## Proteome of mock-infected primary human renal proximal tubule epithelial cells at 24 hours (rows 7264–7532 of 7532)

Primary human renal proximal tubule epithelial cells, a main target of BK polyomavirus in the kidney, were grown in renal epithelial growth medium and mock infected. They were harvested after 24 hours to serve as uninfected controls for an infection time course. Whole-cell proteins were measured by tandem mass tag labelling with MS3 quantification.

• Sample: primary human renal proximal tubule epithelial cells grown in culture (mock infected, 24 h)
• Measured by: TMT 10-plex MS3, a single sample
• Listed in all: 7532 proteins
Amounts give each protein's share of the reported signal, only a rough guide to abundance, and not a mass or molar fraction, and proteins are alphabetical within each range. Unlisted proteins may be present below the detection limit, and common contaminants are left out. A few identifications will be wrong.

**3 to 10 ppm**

| gene | protein |
| --- | --- |
| ABCC5 | ATP-binding cassette sub-family C member 5 |
| ABHD17A | Alpha/beta hydrolase domain-containing protein 17A |
| ADCY3 | Adenylate cyclase type 3 |
| AK7 | Adenylate kinase 7 |
| ALS2CL | ALS2 C-terminal-like protein |
| ANKRD10 | Ankyrin repeat domain-containing protein 10 |
| ANKRD16 | Ankyrin repeat domain-containing protein 16 |
| ARG2 | Arginase-2, mitochondrial |
| ARHGEF4 | Rho guanine nucleotide exchange factor 4 |
| ARMC7 | Armadillo repeat-containing protein 7 |
| ARMCX4 | Armadillo repeat-containing X-linked protein 4 |
| ASPM | Abnormal spindle-like microcephaly-associated protein |
| ATF6B | Cyclic AMP-dependent transcription factor ATF-6 beta |
| ATP5B | ATP synthase subunit beta, mitochondrial |
| B4GALT7 | Beta-1,4-galactosyltransferase 7 |
| B4GAT1 | Beta-1,4-glucuronyltransferase 1 |
| BAIAP2L2 | BAR/IMD domain-containing adapter protein 2-like 2 |
| BAK1 | Bcl-2 homologous antagonist/killer |
| BLOC1S3 | Biogenesis of lysosome-related organelles complex 1 subunit 3 |
| BLZF1 | Golgin-45 |
| BMAL2 | Basic helix-loop-helix ARNT-like protein 2 |
| BRMS1 | Breast cancer metastasis-suppressor 1 |
| BTG3 | Protein BTG3 |
| BUB1 | Mitotic checkpoint serine/threonine-protein kinase BUB1 |
| C12orf60 | Uncharacterized protein C12orf60 |
| C2orf88 | Small membrane A-kinase anchor protein |
| CALB1 | Calbindin |
| CARD19 | Caspase recruitment domain-containing protein 19 |
| CBLB | E3 ubiquitin-protein ligase CBL-B |
| CBX4 | E3 SUMO-protein ligase CBX4 |
| CCND2 | G1/S-specific cyclin-D2 |
| CDS1 | Phosphatidate cytidylyltransferase 1 |
| CENPN | Centromere protein N |
| CEP57 | Centrosomal protein of 57 kDa |
| CERS3 | Ceramide synthase 3 |
| CHCHD7 | Coiled-coil-helix-coiled-coil-helix domain-containing protein 7 |
| CHRAC1 | Chromatin accessibility complex protein 1 |
| CNTRL | Centriolin |
| COBLL1 | Cordon-bleu protein-like 1 |
| COQ5 | 2-methoxy-6-polyprenyl-1,4-benzoquinol methylase, mitochondrial |
| COX15 | Heme A synthase COX15 |
| CP | Ceruloplasmin |
| CRTC1 | CREB-regulated transcription coactivator 1 |
| CYP2S1 | Cytochrome P450 2S1 |
| CYRIA | CYFIP-related Rac1 interactor A |
| DAPK2 | Death-associated protein kinase 2 |
| DAPP1 | Dual adapter for phosphotyrosine and 3-phosphotyrosine and 3-phosphoinositide |
| DCAF11 | DDB1- and CUL4-associated factor 11 |
| DCBLD1 | Discoidin, CUB and LCCL domain-containing protein 1 |
| DCTN6 | Dynactin subunit 6 |
| DDIT4 | DNA damage-inducible transcript 4 protein |
| DERL1 | Derlin-1 |
| DHRSX | Polyprenol dehydrogenase |
| DMWD | Dystrophia myotonica WD repeat-containing protein |
| DTX2 | Probable E3 ubiquitin-protein ligase DTX2 |
| DUSP14 | Dual specificity protein phosphatase 14 |
| DUSP23 | Dual specificity protein phosphatase 23 |
| DUSP7 | Dual specificity protein phosphatase 7 |
| DYNLT3 | Dynein light chain Tctex-type 3 |
| DZIP3 | E3 ubiquitin-protein ligase DZIP3 |
| EAPP | E2F-associated phosphoprotein |
| EIF1AY | Eukaryotic translation initiation factor 1A, Y-chromosomal |
| ENTPD3 | Ectonucleoside triphosphate diphosphohydrolase 3 |
| ETFRF1 | Electron transfer flavoprotein regulatory factor 1 |
| EVA1A | Protein eva-1 homolog A |
| EXPH5 | Exophilin-5 |
| FAM168A | Protein FAM168A |
| FAM193B | Protein FAM193B |
| FAM83A | Protein FAM83A |
| FBXO2 | F-box only protein 2 |
| FBXO7 | F-box only protein 7 |
| FEM1B | Protein fem-1 homolog B |
| FERMT3 | Fermitin family homolog 3 |
| FIZ1 | Flt3-interacting zinc finger protein 1 |
| FLVCR1 | Choline/ethanolamine transporter FLVCR1 |
| FMC1 | Protein FMC1 homolog |
| FOXM1 | Forkhead box protein M1 |
| GK5 | Glycerol kinase 5 |
| GLCCI1 | Glucocorticoid-induced transcript 1 protein |
| GPATCH2 | G patch domain-containing protein 2 |
| GPR107 | Protein GPR107 |
| GPR143 | G-protein coupled receptor 143 |
| HDAC8 | Histone deacetylase 8 |
| HDGFL3 | Hepatoma-derived growth factor-related protein 3 |
| HEG1 | Protein HEG homolog 1 |
| HID1 | Protein HID1 |
| HMG20B | SWI/SNF-related matrix-associated actin-dependent regulator of chromatin subfamily E member 1-related |
| HNF1A | Hepatocyte nuclear factor 1-alpha |
| HPDL | 4-hydroxyphenylpyruvate dioxygenase-like protein |
| HPS1 | BLOC-3 complex member HPS1 |
| HPSE | Heparanase |
| HSD17B2 | 17-beta-hydroxysteroid dehydrogenase type 2 |
| HYI | Putative hydroxypyruvate isomerase |
| IER5 | Immediate early response gene 5 protein |
| IFI30 | Gamma-interferon-inducible lysosomal thiol reductase |
| IFT22 | Intraflagellar transport protein 22 homolog |
| IGSF1 | Immunoglobulin superfamily member 1 |
| IPP | Actin-binding protein IPP |
| IRAG2 | Inositol 1,4,5-triphosphate receptor associated 2 |
| JADE1 | Protein Jade-1 |
| JMY | Junction-mediating and -regulatory protein |
| KAT14 | Cysteine-rich protein 2-binding protein |
| KAT6A | Histone acetyltransferase KAT6A |
| KAT6B | Histone acetyltransferase KAT6B |
| KCTD17 | BTB/POZ domain-containing protein KCTD17 |
| KDF1 | Keratinocyte differentiation factor 1 |
| KDM4A | Lysine-specific demethylase 4A |
| KDM4C | Lysine-specific demethylase 4C |
| KIF18B | Kinesin-like protein KIF18B |
| KITLG | Kit ligand |
| KLK6 | Kallikrein-6 |
| LENG9 | Leukocyte receptor cluster member 9 |
| LGR4 | Leucine-rich repeat-containing G-protein coupled receptor 4 |
| LIPE | Hormone-sensitive lipase |
| LRMDA | Leucine-rich melanocyte differentiation-associated protein |
| LRP11 | Low-density lipoprotein receptor-related protein 11 |
| LSM11 | U7 snRNA-associated Sm-like protein LSm11 |
| LXN | Latexin |
| LYSMD1 | LysM and putative peptidoglycan-binding domain-containing protein 1 |
| MACC1 | Metastasis-associated in colon cancer protein 1 |
| MAFF | Transcription factor MafF |
| MARCHF7 | E3 ubiquitin-protein ligase MARCHF7 |
| MEF2D | Myocyte-specific enhancer factor 2D |
| MINDY4 | Probable ubiquitin carboxyl-terminal hydrolase MINDY-4 |
| MPLKIP | M-phase-specific PLK1-interacting protein |
| MPND | MPN domain-containing protein |
| MREG | Melanoregulin |
| MSRB2 | Methionine-R-sulfoxide reductase B2, mitochondrial |
| MT-ATP6 | ATP synthase F(0) complex subunit a |
| MTRF1 | Peptide chain release factor 1, mitochondrial |
| MYBL2 | Myb-related protein B |
| MYO3B | Myosin-IIIb |
| NCAPH2 | Condensin-2 complex subunit H2 |
| NCCRP1 | F-box only protein 50 |
| NLRP1 | NACHT, LRR and PYD domains-containing protein 1 |
| NTAQ1 | Protein N-terminal glutamine amidohydrolase |
| NTHL1 | Endonuclease III-like protein 1 |
| NUDT14 | Uridine diphosphate glucose pyrophosphatase NUDT14 |
| NUDT18 | 8-oxo-dGDP phosphatase NUDT18 |
| NYNRIN | Protein NYNRIN |
| P2RX4 | P2X purinoceptor 4 |
| PAPLN | Papilin |
| PARD3B | Partitioning defective 3 homolog B |
| PASK | PAS domain-containing serine/threonine-protein kinase |
| PDE5A | cGMP-specific 3',5'-cyclic phosphodiesterase |
| PDF | Peptide deformylase, mitochondrial |
| PEF1 | Peflin |
| PGGHG | Protein-glucosylgalactosylhydroxylysine glucosidase |
| PHLDA3 | Pleckstrin homology-like domain family A member 3 |
| PIAS1 | E3 SUMO-protein ligase PIAS1 |
| PIAS3 | E3 SUMO-protein ligase PIAS3 |
| PIMREG | PICALM interacting mitotic regulator |
| PIP4P2 | Type 2 phosphatidylinositol 4,5-bisphosphate 4-phosphatase |
| PKIA | cAMP-dependent protein kinase inhibitor alpha |
| PLSCR3 | Phospholipid scramblase 3 |
| POLH | DNA polymerase eta |
| POMC | Pro-opiomelanocortin |
| PPCDC | Phosphopantothenoylcysteine decarboxylase |
| PPP1R16A | Protein phosphatase 1 regulatory subunit 16A |
| PRKD3 | Serine/threonine-protein kinase D3 |
| PRMT6 | Protein arginine N-methyltransferase 6 |
| PRNP | Major prion protein |
| PRR14 | Proline-rich protein 14 |
| PSAP | Prosaposin |
| PSMD6 | 26S proteasome non-ATPase regulatory subunit 6 |
| PSMG4 | Proteasome assembly chaperone 4 |
| PTGS2 | Prostaglandin G/H synthase 2 |
| PTPN21 | Tyrosine-protein phosphatase non-receptor type 21 |
| PYGM | Glycogen phosphorylase, muscle form |
| R3HCC1L | Coiled-coil domain-containing protein R3HCC1L |
| R3HDM4 | R3H domain-containing protein 4 |
| RASSF5 | Ras association domain-containing protein 5 |
| RBM48 | RNA-binding protein 48 |
| RC3H1 | Roquin-1 |
| RCAN1 | Calcipressin-1 |
| RELL1 | RELT-like protein 1 |
| RETREG2 | Reticulophagy regulator 2 |
| RFX3 | Transcription factor RFX3 |
| RFXAP | Regulatory factor X-associated protein |
| RHBDD1 | Rhomboid-related protein 4 |
| RHOD | Rho-related GTP-binding protein RhoD |
| RIPK3 | Receptor-interacting serine/threonine-protein kinase 3 |
| RNF126 | E3 ubiquitin-protein ligase RNF126 |
| RNF141 | RING finger protein 141 |
| RNF145 | RING finger protein 145 |
| RNF187 | E3 ubiquitin-protein ligase RNF187 |
| RNF19A | E3 ubiquitin-protein ligase RNF19A |
| RNF39 | RING finger protein 39 |
| RNLS | Renalase |
| RUSC1 | AP-4 complex accessory subunit RUSC1 |
| RUSC2 | AP-4 complex accessory subunit RUSC2 |
| SATB2 | DNA-binding protein SATB2 |
| SAV1 | Protein salvador homolog 1 |
| SCAMP2 | Secretory carrier-associated membrane protein 2 |
| SCOC | Short coiled-coil protein |
| SETD6 | N-lysine methyltransferase SETD6 |
| SFMBT1 | Scm-like with four MBT domains protein 1 |
| SH3BGRL2 | SH3 domain-binding glutamic acid-rich-like protein 2 |
| SIDT2 | SID1 transmembrane family member 2 |
| SLC14A1 | Urea transporter 1 |
| SLC1A3 | Excitatory amino acid transporter 1 |
| SLC1A4 | Neutral amino acid transporter A |
| SLC2A13 | Proton myo-inositol cotransporter |
| SLC36A1 | Proton-coupled amino acid transporter 1 |
| SLC39A7 | Zinc transporter SLC39A7 |
| SLC7A6OS | Probable RNA polymerase II nuclear localization protein SLC7A6OS |
| SLC9A9 | Sodium/hydrogen exchanger 9 |
| SLFN11 | Schlafen family member 11 |
| SLITRK4 | SLIT and NTRK-like protein 4 |
| SMAD5 | Mothers against decapentaplegic homolog 5 |
| SNRNP35 | U11/U12 small nuclear ribonucleoprotein 35 kDa protein |
| SP4 | Transcription factor Sp4 |
| SPINK7 | Serine protease inhibitor Kazal-type 7 |
| SPPL2B | Signal peptide peptidase-like 2B |
| SREBF1 | Sterol regulatory element-binding protein 1 |
| SREK1IP1 | Protein SREK1IP1 |
| SRF | Serum response factor |
| SSX2IP | Afadin- and alpha-actinin-binding protein |
| ST3GAL4 | CMP-N-acetylneuraminate-beta-galactosamide-alpha-2,3-sialyltransferase 4 |
| STAMBPL1 | AMSH-like protease |
| STS | Steryl-sulfatase |
| SUSD6 | Sushi domain-containing protein 6 |
| TBC1D16 | TBC1 domain family member 16 |
| TBC1D25 | TBC1 domain family member 25 |
| TBX3 | T-box transcription factor TBX3 |
| TFEB | Transcription factor EB |
| TGFBR1 | TGF-beta receptor type-1 |
| THEM4 | Acyl-coenzyme A thioesterase THEM4 |
| TMEM131L | Transmembrane protein 131-like |
| TMEM154 | Transmembrane protein 154 |
| TMEM33 | Transmembrane protein 33 |
| TMPRSS11E | Transmembrane protease serine 11E |
| TOMM20 | Mitochondrial import receptor subunit TOM20 homolog |
| TP53I11 | Tumor protein p53-inducible protein 11 |
| TRERF1 | Breast cancer anti-estrogen resistance 2 |
| TRIB3 | Tribbles homolog 3 |
| TRNAU1AP | tRNA selenocysteine 1-associated protein 1 |
| TSEN2 | tRNA-splicing endonuclease subunit Sen2 |
| TSPAN1 | Tetraspanin-1 |
| TUBAL3 | Tubulin alpha chain-like 3 |
| TUBE1 | Tubulin epsilon chain |
| TUSC2 | Tumor suppressor candidate 2 |
| UBN2 | Ubinuclein-2 |
| UFM1 | Ubiquitin-fold modifier 1 |
| UPRT | Uracil phosphoribosyltransferase homolog |
| USF1 | Upstream stimulatory factor 1 |
| USP21 | Ubiquitin carboxyl-terminal hydrolase 21 |
| USP38 | Ubiquitin carboxyl-terminal hydrolase 38 |
| USP53 | Ubiquitin carboxyl-terminal hydrolase 53 |
| USP6NL | USP6 N-terminal-like protein |
| WDFY2 | WD repeat and FYVE domain-containing protein 2 |
| WHAMM | WASP homolog-associated protein with actin, membranes and microtubules |
| WWOX | WW domain-containing oxidoreductase |
| XIRP2 | Xin actin-binding repeat-containing protein 2 |
| YDJC | Carbohydrate deacetylase |
| ZC3H3 | Zinc finger CCCH domain-containing protein 3 |
| ZC3H6 | Zinc finger CCCH domain-containing protein 6 |
| ZC3H8 | Zinc finger CCCH domain-containing protein 8 |
| ZHX1 | Zinc fingers and homeoboxes protein 1 |
| ZNF362 | Zinc finger protein 362 |
| ZNF746 | Zinc finger protein 746 |
| ZNF827 | Zinc finger protein 827 |
| ZNG1A | Zinc-regulated GTPase metalloprotein activator 1A |

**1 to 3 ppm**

| symbol | name |
| --- | --- |
| BLNK | B-cell linker protein |
| CGREF1 | Cell growth regulator with EF hand domain protein 1 |
| CTNNBIP1 | Beta-catenin-interacting protein 1 |
| JAG2 | Protein jagged-2 |
| PRSS22 | Brain-specific serine protease 4 |
| SP6 | Transcription factor Sp6 |